Macaca fascicularis ALDH5A1 – Succinate-semialdehyde dehydrogenase [A0A2K5VL23]

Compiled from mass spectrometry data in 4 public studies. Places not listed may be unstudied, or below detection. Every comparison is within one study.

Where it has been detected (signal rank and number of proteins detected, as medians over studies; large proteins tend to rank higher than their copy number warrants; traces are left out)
  cerebral cortex | rank 520 of 5300 (1 study)
  liver | rank 580 of 4300 (1 study)
  spinal cord | rank 690 of 5200 (1 study)
  sperm | rank 870 of 1500 (1 study)

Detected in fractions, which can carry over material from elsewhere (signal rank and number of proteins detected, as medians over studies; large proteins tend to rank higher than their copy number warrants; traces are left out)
  cerebral cortex, synaptosomes | rank 370 of 7900 (1 study)